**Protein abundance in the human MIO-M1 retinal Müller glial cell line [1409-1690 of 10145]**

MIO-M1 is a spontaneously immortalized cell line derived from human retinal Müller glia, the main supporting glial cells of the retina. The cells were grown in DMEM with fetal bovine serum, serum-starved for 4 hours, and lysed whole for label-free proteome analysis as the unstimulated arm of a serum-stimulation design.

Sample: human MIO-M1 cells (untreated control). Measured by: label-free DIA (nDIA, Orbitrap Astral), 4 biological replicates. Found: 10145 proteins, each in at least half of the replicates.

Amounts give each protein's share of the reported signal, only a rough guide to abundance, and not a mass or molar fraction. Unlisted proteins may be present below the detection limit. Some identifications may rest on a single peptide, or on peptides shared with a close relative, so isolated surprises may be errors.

| Rank | Gene | Protein name | Abundance (ppm) |
| --- | --- | --- | --- |
| 1409 | DHFR2 | Dihydrofolate reductase 2, mitochondrial | 100 |
| 1410 | GSS | Glutathione synthetase | 100 |
| 1411 | SET | Protein SET | 100 |
| 1412 | MKKS | Alternative protein MKKS | 100 |
| 1413 | GAR1 | H/ACA ribonucleoprotein complex subunit 1 | 100 |
| 1414 | SH3GL2 | Endophilin-A1 | 100 |
| 1415 | FN1 | Fibronectin | 100 |
| 1416 | EEA1 | Early endosome antigen 1 | 100 |
| 1417 | CPT1A | Carnitine O-palmitoyltransferase 1, liver isoform | 100 |
| 1418 | TPD52 | Tumor protein D52 | 100 |
| 1419 | GBE1 | 1,4-alpha-glucan-branching enzyme | 100 |
| 1420 | DLAT | Dihydrolipoyllysine-residue acetyltransferase component of pyruvate dehydrogenase complex, mitochondrial | 100 |
| 1421 | CLINT1 | Clathrin interactor 1 | 100 |
| 1422 | TCEA1 | Transcription elongation factor A protein 1 | 100 |
| 1423 | CSK | Tyrosine-protein kinase CSK | 100 |
| 1424 | ACAA1 | 3-ketoacyl-CoA thiolase, peroxisomal | 100 |
| 1425 | NCSTN | Nicastrin | 100 |
| 1426 | PPM1G | Protein phosphatase 1G | 100 |
| 1427 | PFDN4 | Prefoldin subunit 4 | 100 |
| 1428 | EMG1 | Ribosomal RNA small subunit methyltransferase NEP1 | 100 |
| 1429 | UQCRFS1P1 | Putative cytochrome b-c1 complex subunit Rieske-like protein 1 | 100 |
| 1430 | PODXL | Podocalyxin | 100 |
| 1431 | HUWE1 | E3 ubiquitin-protein ligase HUWE1 | 100 |
| 1432 | AGK | Acylglycerol kinase, mitochondrial | 100 |
| 1433 | MYG1 | MYG1 exonuclease | 100 |
| 1434 | PPA2 | Inorganic pyrophosphatase 2, mitochondrial | 100 |
| 1435 | MMP24 | Matrix metalloproteinase-24 | 100 |
| 1436 | CSDE1 | Cold shock domain-containing protein E1 | 100 |
| 1437 | UFM1 | Ubiquitin-fold modifier 1 | 100 |
| 1438 | TCOF1 | Treacle protein | 100 |
| 1439 | P4HA2 | Prolyl 4-hydroxylase subunit alpha-2 | 100 |
| 1440 | PGAM5 | Serine/threonine-protein phosphatase PGAM5, mitochondrial | 100 |
| 1441 | CDK6 | Cyclin-dependent kinase 6 | 100 |
| 1442 | PMM2 | Phosphomannomutase 2 | 100 |
| 1443 | PMPCB | Mitochondrial-processing peptidase subunit beta | 100 |
| 1444 | DIAPH1 | Protein diaphanous homolog 1 | 100 |
| 1445 | DNM3 | Dynamin-3 | 100 |
| 1446 | SMARCC1 | SWI/SNF complex subunit SMARCC1 | 100 |
| 1447 | NLN | Neurolysin, mitochondrial | 100 |
| 1448 | ACIN1 | Apoptotic chromatin condensation inducer in the nucleus | 100 |
| 1449 | FIS1 | Mitochondrial fission 1 protein | 100 |
| 1450 | SF3B4 | Splicing factor 3B subunit 4 | 100 |
| 1451 | MAP4K4 | Mitogen-activated protein kinase kinase kinase kinase 4 | 100 |
| 1452 | PPP1R14B | Protein phosphatase 1 regulatory subunit 14B | 100 |
| 1453 | FADS2 | Acyl-CoA 6-desaturase | 100 |
| 1454 | BROX | BRO1 domain-containing protein BROX | 100 |
| 1455 | PLBD2 | Putative phospholipase B-like 2 | 100 |
| 1456 | BAG2 | BAG family molecular chaperone regulator 2 | 100 |
| 1457 | ARL8A | ADP-ribosylation factor-like protein 8A | 100 |
| 1458 | DPYSL5 | Dihydropyrimidinase-related protein 5 | 100 |
| 1459 | EPHA2 | Ephrin type-A receptor 2 | 100 |
| 1460 | RFC2 | Replication factor C subunit 2 | 100 |
| 1461 | CAMK2D | Calcium/calmodulin-dependent protein kinase type II subunit delta | 99 |
| 1462 | ATP2B4 | Plasma membrane calcium-transporting ATPase 4 | 99 |
| 1463 | COX7C | Cytochrome c oxidase subunit 7C, mitochondrial | 99 |
| 1464 | MAPK8IP3 | C-Jun-amino-terminal kinase-interacting protein 3 | 99 |
| 1465 | AP2S1 | AP-2 complex subunit sigma | 99 |
| 1466 | ANXA3 | Annexin A3 | 99 |
| 1467 | TXLNA | Alpha-taxilin | 99 |
| 1468 | PRAF2 | PRA1 family protein 2 | 99 |
| 1469 | DDX27 | Probable ATP-dependent RNA helicase DDX27 | 99 |
| 1470 | MTDH | Protein LYRIC | 99 |
| 1471 | SRRM1 | Serine/arginine repetitive matrix protein 1 | 98 |
| 1472 | UBQLN4 | Ubiquilin-4 | 98 |
| 1473 | ASPH | Aspartyl/asparaginyl beta-hydroxylase | 98 |
| 1474 | GAA | Lysosomal alpha-glucosidase | 98 |
| 1475 | GYS1 | Glycogen [starch] synthase, muscle | 98 |
| 1476 | SNX2 | Sorting nexin-2 | 98 |
| 1477 | BYSL | Bystin | 98 |
| 1478 | DIABLO | Diablo IAP-binding mitochondrial protein | 98 |
| 1479 | PBK | Lymphokine-activated killer T-cell-originated protein kinase | 97 |
| 1480 | UQCR10 | Cytochrome b-c1 complex subunit 9 | 97 |
| 1481 | PMVK | Phosphomevalonate kinase | 97 |
| 1482 | ETHE1 | Persulfide dioxygenase ETHE1, mitochondrial | 97 |
| 1483 | CDH13 | Cadherin-13 | 97 |
| 1484 | SEC61A2 | Protein transport protein Sec61 subunit alpha isoform 2 | 97 |
| 1485 | FXR1 | RNA-binding protein FXR1 | 97 |
| 1486 | TM9SF3 | Transmembrane 9 superfamily member 3 | 97 |
| 1487 | FAF2 | FAS-associated factor 2 | 97 |
| 1488 | NDUFS1 | NADH-ubiquinone oxidoreductase 75 kDa subunit, mitochondrial | 96 |
| 1489 | SMU1 | WD40 repeat-containing protein SMU1 | 96 |
| 1490 | SUPT4H1 | Transcription elongation factor SPT4 | 96 |
| 1491 | TMEM214 | Transmembrane protein 214 | 96 |
| 1492 | SEPTIN8 | Septin-8 | 96 |
| 1493 | IMPA1 | Inositol monophosphatase 1 | 96 |
| 1494 | TMED4 | Transmembrane emp24 domain-containing protein 4 | 96 |
| 1495 | KLC2 | Kinesin light chain 2 | 96 |
| 1496 | ME1 | NADP-dependent malic enzyme | 96 |
| 1497 | FAH | Fumarylacetoacetase | 96 |
| 1498 | CNOT1 | CCR4-NOT transcription complex subunit 1 | 96 |
| 1499 | MMP14 | Matrix metalloproteinase-14 | 96 |
| 1500 | NAA50 | N-alpha-acetyltransferase 50 | 96 |
| 1501 | DHCR7 | 7-dehydrocholesterol reductase | 95 |
| 1502 | MTA2 | Metastasis-associated protein MTA2 | 95 |
| 1503 | ELAC2 | Zinc phosphodiesterase ELAC protein 2 | 95 |
| 1504 | IGF2BP2 | Insulin-like growth factor 2 mRNA-binding protein 2 | 95 |
| 1505 | CAPS | Calcyphosin | 95 |
| 1506 | EPS15 | Epidermal growth factor receptor substrate 15 | 95 |
| 1507 | PPP5C | Serine/threonine-protein phosphatase 5 | 95 |
| 1508 | PRMT8 | Protein arginine N-methyltransferase 8 | 95 |
| 1509 | PIN4 | Peptidyl-prolyl cis-trans isomerase NIMA-interacting 4 | 95 |
| 1510 | GALNT2 | Polypeptide N-acetylgalactosaminyltransferase 2 | 95 |
| 1511 | MAPK3 | Mitogen-activated protein kinase 3 | 95 |
| 1512 | NCKAP1 | Nck-associated protein 1 | 94 |
| 1513 | UBE2O | (E3-independent) E2 ubiquitin-conjugating enzyme | 94 |
| 1514 | METAP2 | Methionine aminopeptidase 2 | 94 |
| 1515 | CYP51A1 | Lanosterol 14-alpha demethylase | 94 |
| 1516 | AMPD2 | AMP deaminase 2 | 94 |
| 1517 | CTSZ | Cathepsin Z | 94 |
| 1518 | SNRNP40 | U5 small nuclear ribonucleoprotein 40 kDa protein | 94 |
| 1519 | MTHFD1L | Monofunctional C1-tetrahydrofolate synthase, mitochondrial | 94 |
| 1520 | DEF6 | Differentially expressed in FDCP 6 homolog | 94 |
| 1521 | SH3KBP1 | SH3 domain-containing kinase-binding protein 1 | 94 |
| 1522 | ATP5MJ | ATP synthase F(0) complex subunit j, mitochondrial | 94 |
| 1523 | BASP1 | Brain acid soluble protein 1 | 94 |
| 1524 | ZC3HAV1 | Zinc finger CCCH-type antiviral protein 1 | 93 |
| 1525 | VBP1 | Prefoldin subunit 3 | 93 |
| 1526 | CPOX | Oxygen-dependent coproporphyrinogen-III oxidase, mitochondrial | 93 |
| 1527 | ACTBL2 | Beta-actin-like protein 2 | 93 |
| 1528 | GPS1 | COP9 signalosome complex subunit 1 | 93 |
| 1529 | PRRC2C | Protein PRRC2C | 93 |
| 1530 | ACADM | Medium-chain specific acyl-CoA dehydrogenase, mitochondrial | 93 |
| 1531 | NOLC1 | Nucleolar and coiled-body phosphoprotein 1 | 93 |
| 1532 | SLC25A10 | Mitochondrial dicarboxylate carrier | 93 |
| 1533 | PYCR2 | Pyrroline-5-carboxylate reductase 2 | 93 |
| 1534 | PPFIBP1 | Liprin-beta-1 | 93 |
| 1535 | TNC | Tenascin | 93 |
| 1536 | TOR1AIP1 | Torsin-1A-interacting protein 1 | 93 |
| 1537 | CDK2 | Cyclin-dependent kinase 2 | 93 |
| 1538 | LRRC40 | Leucine-rich repeat-containing protein 40 | 93 |
| 1539 | CCDC47 | PAT complex subunit CCDC47 | 92 |
| 1540 | CD81 | CD81 antigen | 92 |
| 1541 | DUSP3 | Dual specificity protein phosphatase 3 | 92 |
| 1542 | WASHC5 | WASH complex subunit 5 | 92 |
| 1543 | PPP1R7 | Protein phosphatase 1 regulatory subunit 7 | 92 |
| 1544 | MAGED2 | Melanoma-associated antigen D2 | 92 |
| 1545 | EMC2 | ER membrane protein complex subunit 2 | 92 |
| 1546 | RFC5 | Replication factor C subunit 5 | 92 |
| 1547 | STIM1 | Stromal interaction molecule 1 | 92 |
| 1548 | PFAS | Phosphoribosylformylglycinamidine synthase | 92 |
| 1549 | PRRC1 | Protein PRRC1 | 92 |
| 1550 | TM9SF2 | Transmembrane 9 superfamily member 2 | 92 |
| 1551 | SEC61G | Protein transport protein Sec61 subunit gamma | 92 |
| 1552 | PTK7 | Inactive tyrosine-protein kinase 7 | 92 |
| 1553 | NUP62 | Nuclear pore glycoprotein p62 | 91 |
| 1554 | MSI2 | RNA-binding protein Musashi homolog 2 | 91 |
| 1555 | DKC1 | H/ACA ribonucleoprotein complex subunit DKC1 | 91 |
| 1556 | C12orf57 | Protein C10 | 91 |
| 1557 | XPO7 | Exportin-7 | 91 |
| 1558 | ILK | Scaffold protein ILK | 91 |
| 1559 | MAPK1IP1L | MAPK-interacting and spindle-stabilizing protein-like | 91 |
| 1560 | DCTN1 | Dynactin subunit 1 | 91 |
| 1561 | VAPB | Vesicle-associated membrane protein-associated protein B/C | 91 |
| 1562 | CUL4B | Cullin-4B | 91 |
| 1563 | CPSF7 | Cleavage and polyadenylation specificity factor subunit 7 | 91 |
| 1564 | NIPSNAP1 | Protein NipSnap homolog 1 | 91 |
| 1565 | EPS15L1 | Epidermal growth factor receptor substrate 15-like 1 | 91 |
| 1566 | GPNMB | Transmembrane glycoprotein NMB | 91 |
| 1567 | SYPL1 | Synaptophysin-like protein 1 | 91 |
| 1568 | RAP1GDS1 | Rap1 GTPase-GDP dissociation stimulator 1 | 90 |
| 1569 | UBQLN1 | Ubiquilin-1 | 90 |
| 1570 | CD151 | CD151 antigen | 90 |
| 1571 | AP1M1 | AP-1 complex subunit mu-1 | 90 |
| 1572 | TM9SF4 | Transmembrane 9 superfamily member 4 | 90 |
| 1573 | OCIAD2 | OCIA domain-containing protein 2 | 90 |
| 1574 | TSNAX | Translin-associated protein X | 90 |
| 1575 | RAB6A | Ras-related protein Rab-6A | 90 |
| 1576 | RAB32 | Ras-related protein Rab-32 | 90 |
| 1577 | RALB | Ras-related protein Ral-B | 90 |
| 1578 | IMPDH1 | Inosine-5'-monophosphate dehydrogenase 1 | 90 |
| 1579 | POGLUT3 | Protein O-glucosyltransferase 3 | 90 |
| 1580 | STUB1 | E3 ubiquitin-protein ligase CHIP | 89 |
| 1581 | SART3 | Spliceosome associated factor 3, U4/U6 recycling protein | 89 |
| 1582 | GALK1 | Galactokinase | 89 |
| 1583 | TOMM22 | Mitochondrial import receptor subunit TOM22 homolog | 89 |
| 1584 | RTCA | RNA 3'-terminal phosphate cyclase | 89 |
| 1585 | ARMC1 | Armadillo repeat-containing protein 1 | 89 |
| 1586 | IDI1 | Isopentenyl-diphosphate Delta-isomerase 1 | 89 |
| 1587 | ELP3 | Elongator complex protein 3 | 89 |
| 1588 | SMARCA5 | SWI/SNF-related matrix-associated actin-dependent regulator of chromatin subfamily A member 5 | 89 |
| 1589 | FAM120A | Constitutive coactivator of PPAR-gamma-like protein 1 | 89 |
| 1590 | DDX47 | Probable ATP-dependent RNA helicase DDX47 | 89 |
| 1591 | POR | NADPH--cytochrome P450 reductase | 88 |
| 1592 | ATP1A3 | Sodium/potassium-transporting ATPase subunit alpha-3 | 88 |
| 1593 | MPDU1 | Mannose-P-dolichol utilization defect 1 protein | 88 |
| 1594 | SPCS3 | Signal peptidase complex subunit 3 | 88 |
| 1595 | SLC38A2 | Sodium-coupled neutral amino acid symporter 2 | 88 |
| 1596 | RCN2 | Reticulocalbin-2 | 88 |
| 1597 | PTGR1 | Prostaglandin reductase 1 | 88 |
| 1598 | BAZ1B | Tyrosine-protein kinase BAZ1B | 88 |
| 1599 | GMFB | Glia maturation factor beta | 88 |
| 1600 | KPNA3 | Importin subunit alpha-4 | 88 |
| 1601 | TSG101 | Tumor susceptibility gene 101 protein | 88 |
| 1602 | IFI16 | Gamma-interferon-inducible protein 16 | 88 |
| 1603 | NEK7 | Serine/threonine-protein kinase Nek7 | 88 |
| 1604 | GMPPB | Mannose-1-phosphate guanylyltransferase catalytic subunit beta | 88 |
| 1605 | PDXDC1 | Pyridoxal-dependent decarboxylase domain-containing protein 1 | 88 |
| 1606 | TRMT10C | tRNA methyltransferase 10 homolog C | 88 |
| 1607 | POLR2B | DNA-directed RNA polymerase II subunit RPB2 | 88 |
| 1608 | GPX4 | Phospholipid hydroperoxide glutathione peroxidase GPX4 | 87 |
| 1609 | CD63 | CD63 antigen | 87 |
| 1610 | TMED5 | Transmembrane emp24 domain-containing protein 5 | 87 |
| 1611 | RANBP3 | Ran-binding protein 3 | 87 |
| 1612 | LRPAP1 | Alpha-2-macroglobulin receptor-associated protein | 87 |
| 1613 | TRAPPC3 | Trafficking protein particle complex subunit 3 | 87 |
| 1614 | PRPF40A | Pre-mRNA-processing factor 40 homolog A | 87 |
| 1615 | SCD | Stearoyl-CoA desaturase | 87 |
| 1616 | TNS3 | Tensin-3 | 87 |
| 1617 | PDE12 | 2',5'-phosphodiesterase 12 | 87 |
| 1618 | PHF5A | PHD finger-like domain-containing protein 5A | 87 |
| 1619 | DPP3 | Dipeptidyl peptidase 3 | 87 |
| 1620 | KPNA6 | Importin subunit alpha-7 | 87 |
| 1621 | FAHD1 | Oxaloacetate tautomerase FAHD1, mitochondrial | 87 |
| 1622 | PPAT | Amidophosphoribosyltransferase | 87 |
| 1623 | IPO4 | Importin-4 | 86 |
| 1624 | OSTC | Oligosaccharyltransferase complex subunit OSTC | 86 |
| 1625 | BAIAP2 | BAR/IMD domain-containing adapter protein 2 | 86 |
| 1626 | POLDIP2 | Polymerase delta-interacting protein 2 | 86 |
| 1627 | CAB39 | Calcium-binding protein 39 | 86 |
| 1628 | KTN1 | Kinectin | 86 |
| 1629 | NIPSNAP3A | Protein NipSnap homolog 3A | 86 |
| 1630 | NUP98 | Nuclear pore complex protein Nup98-Nup96 | 86 |
| 1631 | TMEM126A | Transmembrane protein 126A | 86 |
| 1632 | GOLT1B | Vesicle transport protein GOT1B | 86 |
| 1633 | PCYOX1 | Prenylcysteine oxidase 1 | 86 |
| 1634 | HEATR1 | HEAT repeat-containing protein 1 | 86 |
| 1635 | UBE2V2 | Ubiquitin-conjugating enzyme E2 variant 2 | 86 |
| 1636 | RBM4B | RNA-binding protein 4B | 86 |
| 1637 | ILVBL | 2-hydroxyacyl-CoA lyase 2 | 86 |
| 1638 | STX7 | Syntaxin-7 | 85 |
| 1639 | FERMT2 | Fermitin family homolog 2 | 85 |
| 1640 | TIAL1 | Nucleolysin TIAR | 85 |
| 1641 | PTRHD1 | Putative peptidyl-tRNA hydrolase PTRHD1 | 85 |
| 1642 | AASDHPPT | L-aminoadipate-semialdehyde dehydrogenase-phosphopantetheinyl transferase | 85 |
| 1643 | MRE11 | Double-strand break repair protein MRE11 | 85 |
| 1644 | STK39 | STE20/SPS1-related proline-alanine-rich protein kinase | 85 |
| 1645 | SWAP70 | Switch-associated protein 70 | 85 |
| 1646 | AP3M1 | AP-3 complex subunit mu-1 | 85 |
| 1647 | IGF2R | Cation-independent mannose-6-phosphate receptor | 85 |
| 1648 | XRCC1 | DNA repair protein XRCC1 | 85 |
| 1649 | PDLIM5 | PDZ and LIM domain protein 5 | 85 |
| 1650 | NPTN | Neuroplastin | 85 |
| 1651 | GRWD1 | Glutamate-rich WD repeat-containing protein 1 | 85 |
| 1652 | BTF3 | Transcription factor BTF3 | 85 |
| 1653 | ECI1 | Enoyl-CoA delta isomerase 1, mitochondrial | 85 |
| 1654 | HMGCS1 | Hydroxymethylglutaryl-CoA synthase, cytoplasmic | 85 |
| 1655 | TBCD | Tubulin-specific chaperone D | 85 |
| 1656 | CRK | Adapter molecule crk | 85 |
| 1657 | SPTBN2 | Spectrin beta chain, non-erythrocytic 2 | 85 |
| 1658 | PAIP1 | Polyadenylate-binding protein-interacting protein 1 | 85 |
| 1659 | NDUFA13 | NADH dehydrogenase [ubiquinone] 1 alpha subcomplex subunit 13 | 84 |
| 1660 | CARM1 | Histone-arginine methyltransferase CARM1 | 84 |
| 1661 | ECI2 | Enoyl-CoA delta isomerase 2 | 84 |
| 1662 | AKR7A2 | Aflatoxin B1 aldehyde reductase member 2 | 84 |
| 1663 | DNPEP | Aspartyl aminopeptidase | 84 |
| 1664 | ABHD10 | Palmitoyl-protein thioesterase ABHD10, mitochondrial | 84 |
| 1665 | ARPC1A | Actin-related protein 2/3 complex subunit 1A | 84 |
| 1666 | DR1 | Protein Dr1 | 84 |
| 1667 | CLNS1A | Methylosome subunit pICln | 84 |
| 1668 | BCCIP | BRCA2 and CDKN1A-interacting protein | 84 |
| 1669 | MSH6 | DNA mismatch repair protein Msh6 | 83 |
| 1670 | TRMT112 | Multifunctional methyltransferase subunit TRM112-like protein | 83 |
| 1671 | PAAF1 | Proteasomal ATPase-associated factor 1 | 83 |
| 1672 | NMT2 | Glycylpeptide N-tetradecanoyltransferase 2 | 83 |
| 1673 | GATD3 | Glutamine amidotransferase-like class 1 domain-containing protein 3, mitochondrial | 83 |
| 1674 | TRIR | Telomerase RNA component interacting RNase | 83 |
| 1675 | EIF2B3 | Translation initiation factor eIF2B subunit gamma | 83 |
| 1676 | PICALM | Phosphatidylinositol-binding clathrin assembly protein | 83 |
| 1677 | PYHIN1 | Pyrin and HIN domain-containing protein 1 | 83 |
| 1678 | RASA1 | Ras GTPase-activating protein 1 | 83 |
| 1679 | EML4 | Echinoderm microtubule-associated protein-like 4 | 83 |
| 1680 | TMEM123 | Porimin | 83 |
| 1681 | YTHDF3 | YTH domain-containing family protein 3 | 83 |
| 1682 | MBNL1 | Muscleblind-like protein 1 | 83 |
| 1683 | ALDH3A2 | Aldehyde dehydrogenase family 3 member A2 | 83 |
| 1684 | ABCF2 | ATP-binding cassette sub-family F member 2 | 83 |
| 1685 | FLOT2 | Flotillin-2 | 83 |
| 1686 | TOMM70 | Mitochondrial import receptor subunit TOM70 | 83 |
| 1687 | PGM3 | Phosphoacetylglucosamine mutase | 83 |
| 1688 | CDK16 | Cyclin-dependent kinase 16 | 82 |
| 1689 | TJP1 | Tight junction protein 1 | 82 |
| 1690 | CD9 | CD9 antigen | 82 |